**Hectd1 E3 ubiquitin-protein ligase, Rattus norvegicus**

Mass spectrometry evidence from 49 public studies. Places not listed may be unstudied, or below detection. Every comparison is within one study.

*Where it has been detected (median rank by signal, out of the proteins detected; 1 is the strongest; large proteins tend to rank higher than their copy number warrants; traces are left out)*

primitive heart tube  rank 800 of 7100 (1 study)
neurointermediate lobe of pituitary  rank 1000 of 7400 (2 studies, 650 to 1400)
heart primordium  rank 1000 of 7200 (1 study)
PC12 cells  rank 890 of 3700 (2 studies, 81 to 1700)
left atrium  rank 1400 of 5600 (1 study)
right atrium  rank 1500 of 5700 (1 study)
left ventricle  rank 1600 of 5400 (1 study)
right ventricle  rank 1600 of 5300 (1 study)
cardiomyocytes  rank 1500 of 4200 (2 studies, 1300 to 1700)
trigeminal ganglion  rank 1700 of 4800 (1 study)
hippocampus  rank 2200 of 6800 (4 studies, 1500 to 3000)
cortical neurons  rank 1800 of 4700 (1 study)
spinal cord  rank 2200 of 6700 (2 studies, 1900 to 2500)
RCS cells  rank 1700 of 3400 (1 study)
prostate  rank 1800 of 3900 (1 study)
cardiomyocyte-neuron co-culture  rank 1500 of 2500 (1 study)
kidney tubules  rank 2400 of 5900 (1 study)
astrocytes  rank 1900 of 3700 (1 study)
frontal cortex  rank 2400 of 5800 (2 studies, 1800 to 2900)
heart left ventricle  rank 1800 of 3400 (3 studies, 1200 to 1900)
oligodendrocyte precursor cells  rank 1900 of 3400 (1 study)
cardiac fibroblasts  rank 1800 of 2800 (1 study)
heart  rank 2300 of 4600 (5 studies, 1000 to 3000)
NR8383 cells  rank 2800 of 6000 (1 study)
liver  rank 2200 of 3700 (5 studies, 1400 to 2600)
INS-1E cells  rank 3900 of 10000 (1 study)
cultured neuronal cells  rank 3300 of 6300 (1 study)
cerebellar white matter  rank 3000 of 4900 (1 study)
submandibular gland  rank 3000 of 4700 (1 study)
kidney  rank 4000 of 7600 (2 studies, 3600 to 4500)
cerebellum molecular layer  rank 3300 of 5100 (1 study)
nucleus accumbens  rank 3600 of 5900 (2 studies, 3200 to 4000)
medial amygdala  rank 3100 of 4500 (1 study)
glomerulus  rank 3800 of 6200 (1 study)
bone marrow mesenchymal stromal cells  rank 4500 of 7300 (1 study)

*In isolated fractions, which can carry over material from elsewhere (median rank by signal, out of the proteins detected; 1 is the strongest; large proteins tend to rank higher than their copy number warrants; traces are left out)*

L6 myoblasts, membranes  rank 560 of 6200 (1 study)
INS-1E cells, cytoplasm  rank 1900 of 6800 (1 study)

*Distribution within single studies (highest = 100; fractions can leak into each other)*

fractions of INS-1E cells: cytoplasm 100, whole 36, nucleus 7, membranes 5

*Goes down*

angiotumoroid (tumor cells plus microvascular fragments) vs microvascular fragment spheroid, in angiotumoroids of primary rat breast tumor cells co-cultured with adipose-derived microvascular fragments in low-attachment culture vs spheroids of rat adipose-derived microvascular fragments grown in low-attachment culture: 1.6× (n=4)
thapsigargin 200 nM (16 h) vs untreated, in rat INS-1E insulinoma cells: 1.4× (n=2)
thapsigargin 200 nM (24 h) vs untreated, in rat INS-1E insulinoma cells: 1.4× (n=2)
Torin1 vs untreated, wild type, in rat RCS chondrosarcoma cells: 1.7× (n=4)

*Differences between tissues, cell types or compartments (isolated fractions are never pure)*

cytoplasm vs total lysate, in Rattus norvegicus INS-1E cells: 2.2× higher (n=3)
membrane fraction vs total lysate, in Rattus norvegicus INS-1E cells: 8.4× lower (n=3)
nucleus vs total lysate, in Rattus norvegicus INS-1E cells: 5.2× lower (n=3)

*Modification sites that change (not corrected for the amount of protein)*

S1384 phosphorylation (D3ZLS5): DNP vs untreated, in differentiated rat L6 myotubes: 4.1× higher (n=4)
S1384 phosphorylation (D3ZLS5): TPA vs untreated, in differentiated rat L6 myotubes: 4.4× higher (n=3)
S1387 phosphorylation (D3ZLS5): DNP vs untreated, in differentiated rat L6 myotubes: 4.1× higher (n=4)
S1571 phosphorylation (D3ZLS5): hyperosmotic stress vs untreated, in differentiated rat L6 myotubes: 2.2× higher (n=3)